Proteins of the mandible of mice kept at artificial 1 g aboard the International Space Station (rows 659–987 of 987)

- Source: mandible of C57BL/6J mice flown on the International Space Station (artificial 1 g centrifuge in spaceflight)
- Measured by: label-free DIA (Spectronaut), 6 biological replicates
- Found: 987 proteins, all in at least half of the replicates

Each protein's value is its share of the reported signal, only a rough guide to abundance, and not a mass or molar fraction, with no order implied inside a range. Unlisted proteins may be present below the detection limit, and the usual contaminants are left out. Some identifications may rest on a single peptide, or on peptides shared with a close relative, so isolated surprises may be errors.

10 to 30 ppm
{"gene": "Abracl", "protein_name": "Costars family protein ABRACL"}
{"gene": "Acads", "protein_name": "Short-chain specific acyl-CoA dehydrogenase, mitochondrial"}
{"gene": "Acan", "protein_name": "Aggrecan core protein"}
{"gene": "Adamts2", "protein_name": "A disintegrin and metalloproteinase with thrombospondin motifs 2"}
{"gene": "Adh5", "protein_name": "Alcohol dehydrogenase class-3"}
{"gene": "Adk", "protein_name": "Adenosine kinase"}
{"gene": "Adss1", "protein_name": "Adenylosuccinate synthetase isozyme 1"}
{"gene": "Angptl2", "protein_name": "Angiopoietin-related protein 2"}
{"gene": "Aprt", "protein_name": "Adenine phosphoribosyltransferase"}
{"gene": "Arcn1", "protein_name": "Coatomer subunit delta"}
{"gene": "Arl3", "protein_name": "ADP-ribosylation factor-like protein 3"}
{"gene": "Arpc1a", "protein_name": "Actin-related protein 2/3 complex subunit 1A"}
{"gene": "Arpc5", "protein_name": "Actin-related protein 2/3 complex subunit 5"}
{"gene": "Arpc5l", "protein_name": "Actin-related protein 2/3 complex subunit 5-like protein"}
{"gene": "Asrgl1", "protein_name": "Isoaspartyl peptidase/L-asparaginase"}
{"gene": "Atox1", "protein_name": "Copper transport protein ATOX1"}
{"gene": "Atp5mf", "protein_name": "ATP synthase F(0) complex subunit f, mitochondrial"}
{"gene": "Atp6v1a", "protein_name": "V-type proton ATPase catalytic subunit A"}
{"gene": "Axl", "protein_name": "Tyrosine-protein kinase receptor UFO"}
{"gene": "Bin1", "protein_name": "Myc box-dependent-interacting protein 1"}
{"gene": "Blvra", "protein_name": "Biliverdin reductase A"}
{"gene": "Bub3", "protein_name": "Mitotic checkpoint protein BUB3"}
{"gene": "Cacybp", "protein_name": "Calcyclin-binding protein"}
{"gene": "Camk2d", "protein_name": "Calcium/calmodulin-dependent protein kinase type II subunit delta"}
{"gene": "Capns1", "protein_name": "Calpain small subunit 1"}
{"gene": "Cat", "protein_name": "Catalase"}
{"gene": "Cbr3", "protein_name": "Carbonyl reductase [NADPH] 3"}
{"gene": "Ccn4", "protein_name": "CCN family member 4"}
{"gene": "Cct4", "protein_name": "T-complex protein 1 subunit delta"}
{"gene": "Celf2", "protein_name": "CUGBP Elav-like family member 2"}
{"gene": "Cgref1", "protein_name": "Cell growth regulator with EF hand domain protein 1"}
{"gene": "Cirbp", "protein_name": "Cold-inducible RNA-binding protein"}
{"gene": "Cisd1", "protein_name": "CDGSH iron-sulfur domain-containing protein 1"}
{"gene": "Ckmt2", "protein_name": "Creatine kinase S-type, mitochondrial"}
{"gene": "Clta", "protein_name": "Clathrin light chain A"}
{"gene": "Cnn2", "protein_name": "Calponin-2"}
{"gene": "Coch", "protein_name": "Cochlin"}
{"gene": "Copb2", "protein_name": "Coatomer subunit beta'"}
{"gene": "Cotl1", "protein_name": "Coactosin-like protein"}
{"gene": "Cox7a1", "protein_name": "Cytochrome c oxidase subunit 7A1, mitochondrial"}
{"gene": "Cpne3", "protein_name": "Copine-3"}
{"gene": "Crk", "protein_name": "Adapter molecule crk"}
{"gene": "Cryz", "protein_name": "Quinone oxidoreductase"}
{"gene": "Ctbp1", "protein_name": "C-terminal-binding protein 1"}
{"gene": "Dbi", "protein_name": "Acyl-CoA-binding protein"}
{"gene": "Dbnl", "protein_name": "Drebrin-like protein"}
{"gene": "Ddah2", "protein_name": "Putative hydrolase DDAH2"}
{"gene": "Ddt", "protein_name": "D-dopachrome decarboxylase"}
{"gene": "Ddx3x", "protein_name": "ATP-dependent RNA helicase DDX3X"}
{"gene": "Dmp1", "protein_name": "Dentin matrix acidic phosphoprotein 1"}
{"gene": "Dnajc9", "protein_name": "DnaJ homolog subfamily C member 9"}
{"gene": "Dnase1l3", "protein_name": "Deoxyribonuclease gamma"}
{"gene": "Dnm2", "protein_name": "Dynamin-2"}
{"gene": "Dtymk", "protein_name": "Thymidylate kinase"}
{"gene": "Dynll1", "protein_name": "Dynein light chain 1, cytoplasmic"}
{"gene": "Ehd2", "protein_name": "EH domain-containing protein 2"}
{"gene": "Eif3f", "protein_name": "Eukaryotic translation initiation factor 3 subunit F"}
{"gene": "Eif4a3", "protein_name": "Eukaryotic initiation factor 4A-III"}
{"gene": "Eml2", "protein_name": "Echinoderm microtubule-associated protein-like 2"}
{"gene": "Enpp1", "protein_name": "Ectonucleotide pyrophosphatase/phosphodiesterase family member 1"}
{"gene": "Esd", "protein_name": "S-formylglutathione hydrolase"}
{"gene": "Etfdh", "protein_name": "Electron transfer flavoprotein-ubiquinone oxidoreductase, mitochondrial"}
{"gene": "F13b", "protein_name": "Coagulation factor XIII B chain"}
{"gene": "Fgfr1", "protein_name": "Fibroblast growth factor receptor 1"}
{"gene": "Fgl2", "protein_name": "Fibroleukin"}
{"gene": "Fhl1", "protein_name": "Four and a half LIM domains protein 1"}
{"gene": "Fscn1", "protein_name": "Fascin"}
{"gene": "G6pdx", "protein_name": "Glucose-6-phosphate 1-dehydrogenase X"}
{"gene": "Gas1", "protein_name": "Growth arrest-specific protein 1"}
{"gene": "Ghrl", "protein_name": "Appetite-regulating hormone"}
{"gene": "Glrx3", "protein_name": "Glutaredoxin-3"}
{"gene": "Gnb1", "protein_name": "Guanine nucleotide-binding protein G(I)/G(S)/G(T) subunit beta-1"}
{"gene": "Gpc4", "protein_name": "Glypican-4"}
{"gene": "Gpi", "protein_name": "Glucose-6-phosphate isomerase"}
{"gene": "Grhpr", "protein_name": "Glyoxylate reductase/hydroxypyruvate reductase"}
{"gene": "Gyg1", "protein_name": "Glycogenin-1"}
{"gene": "H1-0", "protein_name": "Histone H1.0"}
{"gene": "Hadh", "protein_name": "Hydroxyacyl-coenzyme A dehydrogenase, mitochondrial"}
{"gene": "Hapln1", "protein_name": "Hyaluronan and proteoglycan link protein 1"}
{"gene": "Hdgf", "protein_name": "Hepatoma-derived growth factor"}
{"gene": "Hexa", "protein_name": "Beta-hexosaminidase subunit alpha"}
{"gene": "Hmgb1", "protein_name": "High mobility group protein B1"}
{"gene": "Hnrnph1", "protein_name": "Heterogeneous nuclear ribonucleoprotein H"}
{"gene": "Hnrnph2", "protein_name": "Heterogeneous nuclear ribonucleoprotein H2"}
{"gene": "Hsd17b10", "protein_name": "3-hydroxyacyl-CoA dehydrogenase type-2"}
{"gene": "Hspb1", "protein_name": "Heat shock protein beta-1"}
{"gene": "Hspb6", "protein_name": "Heat shock protein beta-6"}
{"gene": "Il1rap", "protein_name": "Interleukin-1 receptor accessory protein"}
{"gene": "Ilf3", "protein_name": "Interleukin enhancer-binding factor 3"}
{"gene": "Ilk", "protein_name": "Scaffold protein ILK"}
{"gene": "Impdh2", "protein_name": "Inosine-5'-monophosphate dehydrogenase 2"}
{"gene": "Itih3", "protein_name": "Inter-alpha-trypsin inhibitor heavy chain H3"}
{"gene": "Khdrbs1", "protein_name": "KH domain-containing, RNA-binding, signal transduction-associated protein 1"}
{"gene": "Lamp1", "protein_name": "Lysosome-associated membrane glycoprotein 1"}
{"gene": "Lamtor5", "protein_name": "Ragulator complex protein LAMTOR5"}
{"gene": "Ldb3", "protein_name": "LIM domain-binding protein 3"}
{"gene": "Ldhb", "protein_name": "L-lactate dehydrogenase B chain"}
{"gene": "Loxl3", "protein_name": "Lysyl oxidase homolog 3"}
{"gene": "Lyz1", "protein_name": "Lysozyme C-1"}
{"gene": "Lzic", "protein_name": "Protein LZIC"}
{"gene": "Mamdc2", "protein_name": "MAM domain-containing protein 2"}
{"gene": "Map4", "protein_name": "Microtubule-associated protein 4"}
{"gene": "Mapk1", "protein_name": "Mitogen-activated protein kinase 1"}
{"gene": "Mat2a", "protein_name": "S-adenosylmethionine synthase isoform type-2"}
{"gene": "Mrc2", "protein_name": "C-type mannose receptor 2"}
{"gene": "Mthfd1", "protein_name": "C-1-tetrahydrofolate synthase, cytoplasmic"}
{"gene": "Mvp", "protein_name": "Major vault protein"}
{"gene": "Myoc", "protein_name": "Myocilin"}
{"gene": "Nans", "protein_name": "N-acetylneuraminate-9-phosphate synthase"}
{"gene": "Ndufa4", "protein_name": "Cytochrome c oxidase subunit NDUFA4"}
{"gene": "Ndufb4", "protein_name": "NADH dehydrogenase [ubiquinone] 1 beta subcomplex subunit 4"}
{"gene": "Ndufb7", "protein_name": "NADH dehydrogenase [ubiquinone] 1 beta subcomplex subunit 7"}
{"gene": "Ndufc2", "protein_name": "NADH dehydrogenase [ubiquinone] 1 subunit C2"}
{"gene": "Ndufs3", "protein_name": "NADH dehydrogenase [ubiquinone] iron-sulfur protein 3, mitochondrial"}
{"gene": "Ndufs6", "protein_name": "NADH dehydrogenase [ubiquinone] iron-sulfur protein 6, mitochondrial"}
{"gene": "Ndufs7", "protein_name": "NADH dehydrogenase [ubiquinone] iron-sulfur protein 7, mitochondrial"}
{"gene": "Nipsnap2", "protein_name": "Protein NipSnap homolog 2"}
{"gene": "Nipsnap3b", "protein_name": "Protein NipSnap homolog 3B"}
{"gene": "Nono", "protein_name": "Non-POU domain-containing octamer-binding protein"}
{"gene": "Nudt5", "protein_name": "ADP-sugar pyrophosphatase"}
{"gene": "Ogdh", "protein_name": "2-oxoglutarate dehydrogenase complex component E1"}
{"gene": "Oxct1", "protein_name": "Succinyl-CoA:3-ketoacid coenzyme A transferase 1, mitochondrial"}
{"gene": "P4ha2", "protein_name": "Prolyl 4-hydroxylase subunit alpha-2"}
{"gene": "Pabpn1", "protein_name": "Polyadenylate-binding protein 2"}
{"gene": "Pak2", "protein_name": "Serine/threonine-protein kinase PAK 2"}
{"gene": "Pals2", "protein_name": "Protein PALS2"}
{"gene": "Pdcd6ip", "protein_name": "Programmed cell death 6-interacting protein"}
{"gene": "Pdgfa", "protein_name": "Platelet-derived growth factor subunit A"}
{"gene": "Pdlim1", "protein_name": "PDZ and LIM domain protein 1"}
{"gene": "Pdlim5", "protein_name": "PDZ and LIM domain protein 5"}
{"gene": "Pf4", "protein_name": "Platelet factor 4"}
{"gene": "Pfdn2", "protein_name": "Prefoldin subunit 2"}
{"gene": "Pfkm", "protein_name": "ATP-dependent 6-phosphofructokinase, muscle type"}
{"gene": "Pgam1", "protein_name": "Phosphoglycerate mutase 1"}
{"gene": "Pld3", "protein_name": "5'-3' exonuclease PLD3"}
{"gene": "Pld4", "protein_name": "5'-3' exonuclease PLD4"}
{"gene": "Plod1", "protein_name": "Procollagen-lysine,2-oxoglutarate 5-dioxygenase 1"}
{"gene": "Pmm2", "protein_name": "Phosphomannomutase 2"}
{"gene": "Ppid", "protein_name": "Peptidyl-prolyl cis-trans isomerase D"}
{"gene": "Ppp1cb", "protein_name": "Serine/threonine-protein phosphatase PP1-beta catalytic subunit"}
{"gene": "Prdx4", "protein_name": "Peroxiredoxin-4"}
{"gene": "Prss35", "protein_name": "Inactive serine protease 35"}
{"gene": "Psma4", "protein_name": "Proteasome subunit alpha type-4"}
{"gene": "Psmd9", "protein_name": "26S proteasome non-ATPase regulatory subunit 9"}
{"gene": "Ptbp3", "protein_name": "Polypyrimidine tract-binding protein 3"}
{"gene": "Ptgr1", "protein_name": "Prostaglandin reductase 1"}
{"gene": "Pycr3", "protein_name": "Pyrroline-5-carboxylate reductase 3"}
{"gene": "Qdpr", "protein_name": "Dihydropteridine reductase"}
{"gene": "Rabif", "protein_name": "Guanine nucleotide exchange factor MSS4"}
{"gene": "Ralb", "protein_name": "Ras-related protein Ral-B"}
{"gene": "Ranbp1", "protein_name": "Ran-specific GTPase-activating protein"}
{"gene": "Rbbp4", "protein_name": "Histone-binding protein RBBP4"}
{"gene": "Rcc1", "protein_name": "Regulator of chromosome condensation"}
{"gene": "Rhoa", "protein_name": "Transforming protein RhoA"}
{"gene": "Rnh1", "protein_name": "Ribonuclease inhibitor"}
{"gene": "Rpa1", "protein_name": "Replication protein A 70 kDa DNA-binding subunit"}
{"gene": "Rpl7", "protein_name": "Large ribosomal subunit protein uL30"}
{"gene": "Rprd1b", "protein_name": "Regulation of nuclear pre-mRNA domain-containing protein 1B"}
{"gene": "Rps10", "protein_name": "Small ribosomal subunit protein eS10"}
{"gene": "Rps17", "protein_name": "Small ribosomal subunit protein eS17"}
{"gene": "Rps2", "protein_name": "Small ribosomal subunit protein uS5"}
{"gene": "Rps23", "protein_name": "Small ribosomal subunit protein uS12"}
{"gene": "Rps5", "protein_name": "Small ribosomal subunit protein uS7"}
{"gene": "S100a11", "protein_name": "Protein S100-A11"}
{"gene": "Sbds", "protein_name": "Ribosome maturation protein SBDS"}
{"gene": "Septin7", "protein_name": "Septin-7"}
{"gene": "Serpinf2", "protein_name": "Alpha-2-antiplasmin"}
{"gene": "Snrpd2", "protein_name": "Small nuclear ribonucleoprotein Sm D2"}
{"gene": "Snrpe", "protein_name": "Small nuclear ribonucleoprotein E"}
{"gene": "Snx2", "protein_name": "Sorting nexin-2"}
{"gene": "Snx5", "protein_name": "Sorting nexin-5"}
{"gene": "Sod2", "protein_name": "Superoxide dismutase [Mn], mitochondrial"}
{"gene": "Spock2", "protein_name": "Testican-2"}
{"gene": "Srl", "protein_name": "Sarcalumenin"}
{"gene": "Stmn1", "protein_name": "Stathmin"}
{"gene": "Sucla2", "protein_name": "Succinate--CoA ligase [ADP-forming] subunit beta, mitochondrial"}
{"gene": "Suclg1", "protein_name": "Succinate--CoA ligase [ADP/GDP-forming] subunit alpha, mitochondrial"}
{"gene": "Tcea1", "protein_name": "Transcription elongation factor A protein 1"}
{"gene": "Timp1", "protein_name": "Metalloproteinase inhibitor 1"}
{"gene": "Tnmd", "protein_name": "Tenomodulin"}
{"gene": "Tollip", "protein_name": "Toll-interacting protein"}
{"gene": "Tpp1", "protein_name": "Tripeptidyl-peptidase 1"}
{"gene": "Trmt112", "protein_name": "Multifunctional methyltransferase subunit TRM112-like protein"}
{"gene": "Tufm", "protein_name": "Elongation factor Tu, mitochondrial"}
{"gene": "Twf2", "protein_name": "Twinfilin-2"}
{"gene": "Ube2m", "protein_name": "NEDD8-conjugating enzyme Ubc12"}
{"gene": "Ube2n", "protein_name": "Ubiquitin-conjugating enzyme E2 N"}
{"gene": "Ufc1", "protein_name": "Ubiquitin-fold modifier-conjugating enzyme 1"}
{"gene": "Ufm1", "protein_name": "Ubiquitin-fold modifier 1"}
{"gene": "Ugp2", "protein_name": "UTP--glucose-1-phosphate uridylyltransferase"}
{"gene": "Vps29", "protein_name": "Vacuolar protein sorting-associated protein 29"}
{"gene": "Ywhae", "protein_name": "14-3-3 protein epsilon"}
{"gene": "Zyx", "protein_name": "Zyxin"}

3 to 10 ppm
{"gene": "Aco1", "protein_name": "Cytoplasmic aconitate hydratase"}
{"gene": "Acot13", "protein_name": "Acyl-coenzyme A thioesterase 13"}
{"gene": "Actl6a", "protein_name": "Actin-like protein 6A"}
{"gene": "Ahsp", "protein_name": "Alpha-hemoglobin-stabilizing protein"}
{"gene": "Ap2m1", "protein_name": "AP-2 complex subunit mu"}
{"gene": "Apeh", "protein_name": "Acylamino-acid-releasing enzyme"}
{"gene": "Apoc2", "protein_name": "Apolipoprotein C-II"}
{"gene": "Cbfb", "protein_name": "Core-binding factor subunit beta"}
{"gene": "Ccdc80", "protein_name": "Coiled-coil domain-containing protein 80"}
{"gene": "Cenpv", "protein_name": "Centromere protein V"}
{"gene": "Col24a1", "protein_name": "Collagen alpha-1(XXIV) chain"}
{"gene": "Comp", "protein_name": "Cartilage oligomeric matrix protein"}
{"gene": "Cops5", "protein_name": "COP9 signalosome complex subunit 5"}
{"gene": "Cpb2", "protein_name": "Carboxypeptidase B2"}
{"gene": "Csnk2a1", "protein_name": "Casein kinase II subunit alpha"}
{"gene": "Cxcl12", "protein_name": "Stromal cell-derived factor 1"}
{"gene": "Czib", "protein_name": "CXXC motif containing zinc binding protein"}
{"gene": "Dcps", "protein_name": "m7GpppX diphosphatase"}
{"gene": "Ddb1", "protein_name": "DNA damage-binding protein 1"}
{"gene": "Ddx6", "protein_name": "Probable ATP-dependent RNA helicase DDX6"}
{"gene": "Dnajb9", "protein_name": "DnaJ homolog subfamily B member 9"}
{"gene": "Dnpep", "protein_name": "Aspartyl aminopeptidase"}
{"gene": "Dpy30", "protein_name": "Protein dpy-30 homolog"}
{"gene": "Eef1a2", "protein_name": "Elongation factor 1-alpha 2"}
{"gene": "Ehd4", "protein_name": "EH domain-containing protein 4"}
{"gene": "Eif3i", "protein_name": "Eukaryotic translation initiation factor 3 subunit I"}
{"gene": "Eif4h", "protein_name": "Eukaryotic translation initiation factor 4H"}
{"gene": "Ewsr1", "protein_name": "RNA-binding protein EWS"}
{"gene": "Fam162a", "protein_name": "Protein FAM162A"}
{"gene": "Fbln7", "protein_name": "Fibulin-7"}
{"gene": "Fkbp3", "protein_name": "Peptidyl-prolyl cis-trans isomerase FKBP3"}
{"gene": "Flnb", "protein_name": "Filamin-B"}
{"gene": "G3bp1", "protein_name": "Ras GTPase-activating protein-binding protein 1"}
{"gene": "Gar1", "protein_name": "H/ACA ribonucleoprotein complex subunit 1"}
{"gene": "Gatd3", "protein_name": "Glutamine amidotransferase-like class 1 domain-containing protein 3, mitochondrial"}
{"gene": "Glg1", "protein_name": "Golgi apparatus protein 1"}
{"gene": "Gnpda1", "protein_name": "Glucosamine-6-phosphate deaminase 1"}
{"gene": "Hagh", "protein_name": "Hydroxyacylglutathione hydrolase, mitochondrial"}
{"gene": "Hcls1", "protein_name": "Hematopoietic lineage cell-specific protein"}
{"gene": "Htra3", "protein_name": "Serine protease HTRA3"}
{"gene": "Igkc", "protein_name": "Immunoglobulin kappa constant"}
{"gene": "Isyna1", "protein_name": "Inositol-3-phosphate synthase 1"}
{"gene": "Kars1", "protein_name": "Lysine--tRNA ligase"}
{"gene": "Lgals9", "protein_name": "Galectin-9"}
{"gene": "Lgmn", "protein_name": "Legumain"}
{"gene": "Lims1", "protein_name": "LIM and senescent cell antigen-like-containing domain protein 1"}
{"gene": "Lsp1", "protein_name": "Lymphocyte-specific protein 1"}
{"gene": "Manf", "protein_name": "Mesencephalic astrocyte-derived neurotrophic factor"}
{"gene": "Mb", "protein_name": "Myoglobin"}
{"gene": "Mycbp", "protein_name": "c-Myc-binding protein"}
{"gene": "Myg1", "protein_name": "MYG1 exonuclease"}
{"gene": "Myh8", "protein_name": "Myosin-8"}
{"gene": "Ncf1", "protein_name": "Neutrophil cytosol factor 1"}
{"gene": "Ndufa5", "protein_name": "NADH dehydrogenase [ubiquinone] 1 alpha subcomplex subunit 5"}
{"gene": "Ndufs5", "protein_name": "NADH dehydrogenase [ubiquinone] iron-sulfur protein 5"}
{"gene": "Ndufv1", "protein_name": "NADH dehydrogenase [ubiquinone] flavoprotein 1, mitochondrial"}
{"gene": "Nit2", "protein_name": "Omega-amidase NIT2"}
{"gene": "Nme1", "protein_name": "Nucleoside diphosphate kinase A"}
{"gene": "Nt5c", "protein_name": "5'(3')-deoxyribonucleotidase, cytosolic type"}
{"gene": "Otub1", "protein_name": "Ubiquitin thioesterase OTUB1"}
{"gene": "P06330", "protein_name": "Ig heavy chain V region AC38 205.12"}
{"gene": "Pafah1b3", "protein_name": "Platelet-activating factor acetylhydrolase IB subunit alpha1"}
{"gene": "Pck2", "protein_name": "Phosphoenolpyruvate carboxykinase [GTP], mitochondrial"}
{"gene": "Pcmt1", "protein_name": "Protein-L-isoaspartate(D-aspartate) O-methyltransferase"}
{"gene": "Pla2g5", "protein_name": "Phospholipase A2 group V"}
{"gene": "Plxnb2", "protein_name": "Plexin-B2"}
{"gene": "Pnkp", "protein_name": "Bifunctional polynucleotide phosphatase/kinase"}
{"gene": "Ppa1", "protein_name": "Inorganic pyrophosphatase"}
{"gene": "Prkar1a", "protein_name": "cAMP-dependent protein kinase type I-alpha regulatory subunit"}
{"gene": "Prorsd1", "protein_name": "Prolyl-tRNA synthetase associated domain-containing protein 1"}
{"gene": "Psmb3", "protein_name": "Proteasome subunit beta type-3"}
{"gene": "Psmb5", "protein_name": "Proteasome subunit beta type-5"}
{"gene": "Psmb7", "protein_name": "Proteasome subunit beta type-7"}
{"gene": "Psmc6", "protein_name": "26S proteasome regulatory subunit 10B"}
{"gene": "Ptbp1", "protein_name": "Polypyrimidine tract-binding protein 1"}
{"gene": "Ptpa", "protein_name": "Serine/threonine-protein phosphatase 2A activator"}
{"gene": "Ptpn1", "protein_name": "Tyrosine-protein phosphatase non-receptor type 1"}
{"gene": "Raly", "protein_name": "RNA-binding protein Raly"}
{"gene": "Rbm14", "protein_name": "RNA-binding protein 14"}
{"gene": "Rida", "protein_name": "2-iminobutanoate/2-iminopropanoate deaminase"}
{"gene": "Rpia", "protein_name": "Ribose-5-phosphate isomerase"}
{"gene": "Rpl38", "protein_name": "Large ribosomal subunit protein eL38"}
{"gene": "Rps19", "protein_name": "Small ribosomal subunit protein eS19"}
{"gene": "Rps9", "protein_name": "Small ribosomal subunit protein uS4"}
{"gene": "RTRAF", "protein_name": "RNA transcription, translation and transport factor protein"}
{"gene": "Samhd1", "protein_name": "Deoxynucleoside triphosphate triphosphohydrolase SAMHD1"}
{"gene": "Scg3", "protein_name": "Secretogranin-3"}
{"gene": "Selenom", "protein_name": "Selenoprotein M"}
{"gene": "Serbp1", "protein_name": "SERPINE1 mRNA-binding protein 1"}
{"gene": "Sf3a1", "protein_name": "Splicing factor 3A subunit 1"}
{"gene": "Sf3b3", "protein_name": "Splicing factor 3B subunit 3"}
{"gene": "Snca", "protein_name": "Alpha-synuclein"}
{"gene": "Snx12", "protein_name": "Sorting nexin-12"}
{"gene": "Sord", "protein_name": "Sorbitol dehydrogenase"}
{"gene": "Spr", "protein_name": "Sepiapterin reductase"}
{"gene": "Spta1", "protein_name": "Spectrin alpha chain, erythrocytic 1"}
{"gene": "Sqor", "protein_name": "Sulfide:quinone oxidoreductase, mitochondrial"}
{"gene": "Srp9", "protein_name": "Signal recognition particle 9 kDa protein"}
{"gene": "Swap70", "protein_name": "Switch-associated protein 70"}
{"gene": "Tmed10", "protein_name": "Transmembrane emp24 domain-containing protein 10"}
{"gene": "Tpd52", "protein_name": "Tumor protein D52"}
{"gene": "Tpt1", "protein_name": "Translationally-controlled tumor protein"}
{"gene": "Ttn", "protein_name": "Titin"}
{"gene": "Tuba8", "protein_name": "Tubulin alpha-8 chain"}
{"gene": "Ube2k", "protein_name": "Ubiquitin-conjugating enzyme E2 K"}
{"gene": "Ube2l3", "protein_name": "Ubiquitin-conjugating enzyme E2 L3"}
{"gene": "Uqcr10", "protein_name": "Cytochrome b-c1 complex subunit 9"}
{"gene": "Vbp1", "protein_name": "Prefoldin subunit 3"}
{"gene": "Vmac", "protein_name": "Vimentin-type intermediate filament-associated coiled-coil protein"}
{"gene": "Wdr5", "protein_name": "WD repeat-containing protein 5"}
{"gene": "Znf207", "protein_name": "BUB3-interacting and GLEBS motif-containing protein ZNF207"}

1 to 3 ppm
{"gene": "Bsg", "protein": "Basigin"}
{"gene": "Cela1", "protein": "Chymotrypsin-like elastase family member 1"}
{"gene": "Chp1", "protein": "Calcineurin B homologous protein 1"}
{"gene": "Cnn3", "protein": "Calponin-3"}
{"gene": "Crat", "protein": "Carnitine O-acetyltransferase"}
{"gene": "Elob", "protein": "Elongin-B"}
{"gene": "Gns", "protein": "N-acetylglucosamine-6-sulfatase"}
{"gene": "Hint2", "protein": "Adenosine 5'-monophosphoramidase HINT2"}
{"gene": "Hnrnpa0", "protein": "Heterogeneous nuclear ribonucleoprotein A0"}
{"gene": "Kif13a", "protein": "Kinesin-like protein KIF13A"}
{"gene": "Mccc2", "protein": "Methylcrotonoyl-CoA carboxylase beta chain, mitochondrial"}
{"gene": "Mtpn", "protein": "Myotrophin"}
{"gene": "Mybpc2", "protein": "Myosin-binding protein C, fast-type"}
{"gene": "Pdcd5", "protein": "Programmed cell death protein 5"}
{"gene": "Pip4k2a", "protein": "Phosphatidylinositol 5-phosphate 4-kinase type-2 alpha"}
{"gene": "Ppp2r1a", "protein": "Serine/threonine-protein phosphatase 2A 65 kDa regulatory subunit A alpha isoform"}
{"gene": "Psme2", "protein": "Proteasome activator complex subunit 2"}
{"gene": "Rbmxl1", "protein": "RNA binding motif protein, X-linked-like-1"}
{"gene": "Slit2", "protein": "Slit homolog 2 protein"}
{"gene": "Tcn2", "protein": "Transcobalamin-2"}
{"gene": "Uggt1", "protein": "UDP-glucose:glycoprotein glucosyltransferase 1"}
{"gene": "Usp5", "protein": "Ubiquitin carboxyl-terminal hydrolase 5"}
{"gene": "Vwa5a", "protein": "von Willebrand factor A domain-containing protein 5A"}

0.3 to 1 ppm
{"gene": "Aifm3", "protein": "Apoptosis-inducing factor 3"}

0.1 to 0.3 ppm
{"gene": "G3bp2", "description": "Ras GTPase-activating protein-binding protein 2"}